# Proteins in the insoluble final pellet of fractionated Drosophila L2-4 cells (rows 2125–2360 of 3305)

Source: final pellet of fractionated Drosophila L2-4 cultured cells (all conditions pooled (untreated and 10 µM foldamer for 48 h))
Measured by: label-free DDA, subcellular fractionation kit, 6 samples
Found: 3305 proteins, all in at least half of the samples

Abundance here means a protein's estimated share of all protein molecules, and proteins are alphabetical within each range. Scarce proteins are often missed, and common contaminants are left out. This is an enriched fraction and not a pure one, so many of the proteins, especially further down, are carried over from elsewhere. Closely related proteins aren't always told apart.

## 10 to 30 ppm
Activated Cdc42 kinase Ack (Ack) [Q9VZI2]
RAC serine/threonine-protein kinase (Akt) [Q8INB9]
RE17452p (anon-WO0118547.182) [Q8SZ43]
Adenine phosphoribosyltransferase (Aprt) [P12426]
Aurora kinase (aurA) [Q9VGF9]
Uncharacterized protein, isoform A (BcDNA.GH02384) [Q9I7L9]
RE11532p (BcDNA:RE11532) [Q9VZ02]
RE12890p (BcDNA:RE12890) [Q8MZ22]
Beag (beag) [Q9VHH8]
Bigmax (bigmax) [Q9VB47]
Protein brain tumor (brat) [Q8MQJ9]
E3 ubiquitin-protein ligase Bre1 (Bre1) [Q9VRP9]
Stress-activated protein kinase JNK (bsk) [P92208]
Guanine nucleotide-releasing factor 2 (C3G) [O77086]
Proteasome assembly chaperone 2 (CG12321-RA) [Q9VEC2]
Uncharacterized protein, isoform C (CG12945-RB) [A0A0B4KFJ0]
Uncharacterized protein, isoform C (CG14732) [Q86B98]
ATPase ASNA1 homolog (CG1598) [Q7JWD3]
WD repeat-containing protein 44 (CG31035) [Q8IMK1]
Uncharacterized protein, isoform D (CG4564) [M9PGV3]
Uncharacterized Golgi apparatus membrane protein-like protein CG5021 (CG5021) [Q8IQC1]
Nonsense-mediated mRNA decay factor SMG8 (CG6729) [Q9VKQ6]
CWF19-like protein 1 homolog (CG7741) [A1Z8J0]
Uncharacterized protein, isoform C (CG8079-RB) [A0A0B4LFE2]
NECAP-like protein CG9132 (CG9132) [Q9VXB0]
RING-type E3 ubiquitin transferase (CHIP) [Q9XYW6]
Chloride channel protein (ClC-b) [Q7JZ25]
Caseinolytic protease chaperone subunit, isoform A (ClpX) [Q9VDS7]
Centrosomin (cnn) [P54623]
Carnitine palmitoyltransferase 2 (CPT2) [Q9VZW7]
COP9 signalosome complex subunit 8 (CSN8) [Q7KTH8]
LD29159p (CT34370) [Q9VR55]
Cullin homolog 1 (Cul1) [Q24311]
Cullin 2, isoform A (Cul2) [Q9V9R2]
Cullin 3, isoform C (Cul3) [Q9V475]
Transcription factor cwo (cwo) [Q9VGZ5]
RING-type E3 ubiquitin transferase (CYC4) [Q7K231]
Peptidyl-prolyl cis-trans isomerase E (cyp33) [Q9V3G3]
GH09096p (cyri) [Q7K1H0]
D-2-hydroxyglutarate dehydrogenase, mitochondrial (D2hgdh) [Q7K511]
DEAD box protein 21E2 (Dbp21E2) [Q9VPT3]
Probable ATP-dependent RNA helicase Dbp45A (Dbp45A) [Q07886]
Dgp-1, isoform A (Dgp-1) [Q0E931]
Dis3, isoform A (Dis3) [Q9VC93]
DNA methyltransferase 1-associated protein 1 (DMAP1) [Q7K3D8]
Spliceosome-associated protein CWC27 homolog (Dmel\CG10907) [Q9VTN7]
GH12965p (Dmel\CG11127) [Q7JRM5]
RE59932p (Dmel\CG12121) [Q9W366]
Glyoxylate reductase/hydroxypyruvate reductase (Dmel\CG1236) [Q8I725]
Midasin (Dmel\CG13185) [A8DYB0]
Uncharacterized protein, isoform B (Dmel\CG15514) [A0A0B4KHE1]
CG15717-PA (Dmel\CG15717) [Q9VYG8]
FI21110p1 (Dmel\CG15747) [Q9VYE3]
Uncharacterized protein, isoform H (Dmel\CG17233) [M9NG75]
C3H1-type domain-containing protein (Dmel\CG18789) [Q9I7N3]
NADP-retinol dehydrogenase (Dmel\CG2065) [Q7JYX2]
GEO08456p1 (Dmel\CG30373) [A1Z7B8]
RH42690p (Dmel\CG3198) [Q9W3X8]
N-acetyltransferase domain-containing protein 1 (Dmel\CG32163) [Q8IQP3]
Trans-1,2-dihydrobenzene-1,2-diol dehydrogenase (Dmel\CG3609) [Q9VQB4]
Isochorismatase domain-containing protein 1 (Dmel\CG3663) [Q9W127]
RRM domain-containing protein (Dmel\CG3808) [Q9VVV7]
Oxysterol-binding protein (Dmel\CG3860) [Q9W1D9]
Mitochondrial nucleoid factor 1 (Dmel\CG46459) [A0A6H2EGA2]
RE10231p (Dmel\CG4658) [Q9VL57]
GEO08987p1 (Dmel\CG5323) [Q7JVK8]
FI07666p (Dmel\CG5377) [Q9VD00]
LD25466p (Dmel\CG5776) [Q9VK63]
palmitoyl-protein hydrolase (Dmel\CG6567) [Q9VGV9]
Endoplasmic reticulum lectin 1 (Dmel\CG6766) [Q9VKC7]
RNA exonuclease 4 (Dmel\CG6833) [Q9VUC3]
Enoyl-CoA hydratase domain-containing protein 3, mitochondrial (Dmel\CG6984) [Q7K1C3]
FGE-sulfatase domain-containing protein (Dmel\CG7049) [Q9W0U6]
Smr domain-containing protein (Dmel\CG7139) [Q9XZ11]
GH01043p (Dmel\CG8064) [Q9VE98]
RE25723p (Dmel\CG8173) [Q9VX24]
LD43023p (Dmel\CG8321) [Q7K0Q0]
SD10469p (Dmel\CG8468) [Q7K1L4]
LD05247p (Dmel\CG8839) [Q7K2E1]
DNA ligase 1 (DNAlig1) [Q9W1H4]
SH2/SH3 adapter protein dreadlocks (dock) [Q8IPW2]
Transcription factor Dp (Dp) [Q24318]
Tyrosine-protein kinase Drl (drl) [Q27324]
Drosha (drosha) [Q7KNF1]
Dynamin-1-like protein (Drp1) [Q9VQE0]
Protein enhancer of rudimentary (e(r)) [Q24337]
Protein ecdysoneless (ecd) [Q9W032]
PH and SEC7 domain-containing protein (Efa6) [E1JIT7]
EG:100G10.1 protein (EG:100G10.1) [O76861]
Tumor necrosis factor family member eiger (egr) [Q8MUJ1]
Eukaryotic translation initiation factor 2A (eIF2A) [Q9VNX8]
Ethanol sensitive with low memory, isoform A (elm) [Q9VNF9]
Transcription elongation factor B polypeptide 3 (EloA) [Q9VCP0]
DNA-binding protein Ets97D (Ets97D) [Q04688]
Fibp, isoform J (Fibp) [M9PFY4]
Serine/threonine-protein phosphatase beta isoform (flw) [P48462]
Farnesyl pyrophosphate synthase (Fpps) [Q7KN61]
GTPase activating protein and centrosome-associated, isoform A (GAPcenA) [Q9VSI2]
FI19405p1 (GATAd) [Q9VKZ0]
Glucosidase 1, isoform B (GCS1) [Q9VZ04]
Gelsolin (Gel) [Q07171]
Gem-associated protein 4b (Gem4b/Glos/Gem4c) [Q8IRT0]
GILT-like protein 1 (GILT1) [Q95RA9]
Golgi SNAP receptor complex member 1 (Gos28) [Q9VE50]
Microtubule-associated serine/threonine-protein kinase-like (gwl) [Q95TN8]
Transcription factor HNF-4 homolog (Hnf4) [P49866]
CG9437 protein (hng1) [Q9W2K3]
Heme oxygenase (Ho) [Q9VGJ9]
Hermes, isoform A (hrm) [Q7JWI7]
Hepatocyte growth factor-regulated tyrosine kinase substrate (Hrs) [Q960X8]
Heat shock factor protein (Hsf) [P22813]
Heat shock protein 26 (Hsp26) [P02517]
Phosphatase Herzog (hzg) [M9PFN0]
Imaginal disk growth factor 6 (Idgf6) [Q23997]
Integrator complex subunit 11 (IntS11) [Q9VAH9]
Integrator complex subunit 12 (IntS12) [Q9VBB3]
Kinesin light chain (Klc) [P46824]
EG:BACR25B3.9 protein (Klp3A) [Q9XZ29]
LD40707p (l(1)G0289) [Q9W2V9]
Hydroxymethylbilane synthase (l(3)02640) [Q9W0G4]
LD05287p (l(3)mbt) [Q9VB52]
LD30049p (LD30049) [Q9W047]
FI02109p (lincRNA.1023) [Q9VWC7]
AT31531p (Liprin-beta) [Q9VU88]
Lissencephaly-1 homolog (Lis-1) [Q7KNS3]
Lipophorin receptor 1, isoform K (LpR1) [A8JRD0]
U6 snRNA-associated Sm-like protein LSm3 (LSm3) [Q8IMX8]
Protein mab-21 (mab-21) [Q9U3W6]
Protein maelstrom (mael) [Q9VNS0]
Calcium uniporter protein, mitochondrial (MCU) [Q8IQ70]
Mediator of RNA polymerase II transcription subunit 1 (MED1) [Q9VP05]
Mediator of RNA polymerase II transcription subunit 14 (MED14) [Q9W0P8]
Mediator of RNA polymerase II transcription subunit 17 (MED17) [Q9VEC1]
Mediator of RNA polymerase II transcription subunit 27 (MED27) [Q9VNG0]
Mediator of RNA polymerase II transcription subunit 8 (MED8) [A1ZBT5]
FI07204p (mei-38) [Q9W584]
Mekk1, isoform D (Mekk1) [Q9VE37]
N(6)-adenosine-methyltransferase MT-A70-like protein (Mettl3) [Q9VCE6]
Adenylyltransferase and sulfurtransferase MOCS3 (Mocs3) [Q9VLJ8]
Protein MON2 homolog (mon2) [Q9VLT1]
Large ribosomal subunit protein uL11m (mRpL11) [Q9VFJ2]
Large ribosomal subunit protein bL35m (mRpL35) [Q8MS27]
Lysosomal dipeptide transporter MFSD1 (mrva) [Q9VS47]
Protein misato (mst) [O01939]
Metastasis associated 1-like, isoform B (MTA1-like) [Q9VNF7]
S-methyl-5'-thioadenosine phosphorylase (Mtap) [Q9V813]
Microsomal triacylglycerol transfer protein (Mtp) [Q9VIH3]
RNA helicase (Mtr4) [Q9Y134]
Mutagen-sensitive 101 (mus101) [Q9VY97]
Myb protein (Myb) [P04197]
Negative cofactor 2alpha (NC2alpha) [Q9W2E3]
NADH dehydrogenase [ubiquinone] 1 alpha subcomplex assembly factor 4 (NdufAF4) [Q9VH39]
Nuclear envelope integral membrane protein (Nemp) [Q9VXD6]
Lysophospholipid acyltransferase 5 (nes) [Q9VVX5]
Cytosolic Fe-S cluster assembly factor Nubp2 homolog (Nubp2) [Q9VPD2]
Origin recognition complex subunit 4 (Orc4) [Q9W102]
Protein panoramix (Panx) [Q9W2H9]
Proton-coupled amino acid transporter-like protein pathetic (path) [Q9VT04]
Protein associated with topo II related-1, isoform A (Patr-1) [Q9VEN9]
Polycomb group protein Pc (Pc) [P26017]
Peroxisomal assembly protein PEX3 (Pex3) [Q9VUL8]
Polypeptide N-acetylgalactosaminyltransferase 5 (Pgant5) [Q6WV17]
Phosphorylated adapter RNA export protein (Phax) [Q6NL95]
Pico, isoform B (pico) [Q8IQW0]
Phosphatidylinositol glycan anchor biosynthesis class F (PIG-F) [Q9VW21]
Protein Pixie (pix) [Q9VSS1]
Pericentrin-like protein, isoform O (Plp) [M9PFP4]
Phosphoglucomutase 2a (Pmm45A) [A1Z7P1]
DNA polymerase alpha subunit B (PolA2) [Q9VB62]
DNA polymerase delta subunit 2 (PolD2) [Q9W088]
DNA-directed RNA polymerase I subunit RPA2 (Polr1B) [P20028]
Serine/threonine protein phosphatase 2A regulatory subunit (PP2A-B) [Q8IN90]
Serine/threonine-protein phosphatase 4 catalytic subunit (Pp4-19C) [O76932]
Protein partner of snf, isoform A (pps) [Q9VG78]
DNA primase large subunit (Prim2) [Q9VPH2]
RNA helicase (Prp5) [Q9VXW2]
28S rRNA (uridine-N(3))-methyltransferase (ptch) [A1Z830]
Phosphatidylglycerophosphatase and protein-tyrosine phosphatase 1 (PTPMT1) [Q86BN8]
Partner of Y14 and mago (Pym) [P82804]
Multifunctional protein r (r) [P05990]
RE70650p (RabX6) [Q9W0N7]
Ran-binding proteins 9/10 homolog (RanBPM) [Q4Z8K6]
CCR4-NOT transcription complex subunit 9 (Rcd-1) [Q7JVP2]
Protein ref(2)P (ref(2)P) [P14199]
Protein CREBRF homolog (REPTOR) [Q9VC61]
Receptor mediated endocytosis 8, isoform B (Rme-8) [A0A0B4LFW6]
Related to the N terminus of tre oncogene, isoform B (RN-tre) [Q7KQC4]
Exosome complex component RRP45 (Rrp45) [Q8T4A9]
LD34181p (SA1) [Q9VM62]
Sin3A-associated protein 130, isoform F (Sap130) [M9PI47]
Zinc finger FYVE domain-containing protein (Sara) [Q7K9H6]
Golgi phosphoprotein 3 homolog sauron (sau) [Q9VQ93]
Ribosome maturation protein SBDS (Sbds) [Q9VRY5]
Succinyl-CoA:3-ketoacid-coenzyme A transferase, mitochondrial (Scot) [Q9W058]
FI07430p (SDS3) [Q9VWG2]
Splicing factor 3B subunit 3 (Sf3b3) [Q9W0M7]
Septin-interacting protein 1 (sip1) [Q9Y103]
Probable peptidoglycan muropeptide transporter SLC46 (SLC46) [A1Z7R6]
Protein sly1 homolog (Slh) [Q24179]
Serine--tRNA synthetase-like protein Slimp (Slimp) [Q95T19]
FI20236p1 (SMAP) [A1Z7K6]
LD03592p (Snap29) [Q9W1I8]
FI18193p1 (spdi) [Q0KHX7]
Spermidine synthase, isoform A (SpdS) [Q9VHA1]
Survival of motor neuron-related-splicing factor 30 (Spf30) [Q95RI7]
Splicing factor 45 (Spf45) [Q7PL82]
Tyrosine-protein kinase Src64B (Src64B) [P00528]
Signal recognition particle 9 kDa protein (Srp9) [Q9VSC1]
Succinate-semialdehyde dehydrogenase (Ssadh) [Q9VBP6]
Protein O-GlcNAc transferase (sxc) [Q7KJA9]
Transcription initiation factor TFIID subunit 6 (Taf6) [P49847]
TAR DNA-binding protein 43 (TBPH) [Q8SXP8]
Complex I assembly factor TIMMDC1, mitochondrial (Timmdc1) [P81928]
SD03655p (Tmep) [Q960F6]
Protein phosphatase PP2A 55 kDa regulatory subunit (tws) [P36872]
Probable Ufm1-specific protease 2 (Ufsp2) [Q9VUR0]
LD38128p (Ugt316A1) [Q9VVW2]
Regulator of nonsense transcripts 1 homolog (Upf1) [Q9VYS3]
Hydroxymethylbilane hydrolyase [cyclizing] (Uros1) [Q9W3B3]
Protein ultraspiracle (usp) [P20153]
Ubiquitin carboxyl-terminal hydrolase (Usp5) [Q9VZU7]
RE52822p (vlc) [A1Z6H4]
Vacuolar protein sorting-associated protein 26 (Vps26) [Q9W552]
Vacuolar protein sorting-associated protein 35 (Vps35) [Q7KVL7]
FI01127p (Vsx1) [Q9W4B2]
Protein wings apart-like (wapl) [Q9W517]
WD repeat-containing protein 37 (Wdr37) [Q9VE73]
Serine-threonine kinase receptor-associated protein (wmd) [Q9W1N4]
yemanuclein (yem) [P25992]
YTH domain-containing family protein (Ythdf) [Q9VBZ5]

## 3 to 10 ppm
Dymeclin (CG8230) [Q7KNA0]
Peroxisomal membrane protein PEX16 (Pex16) [Q9VPB9]
Metallophosphoesterase 1 homolog (PGAP5) [Q9VLR9]
Peptidylglycine alpha-hydroxylating monooxygenase (Phm) [O01404]
FI07206p (PNKP) [Q9VHS0]
GEO11133p1 (SLIRP2) [Q9VHP3]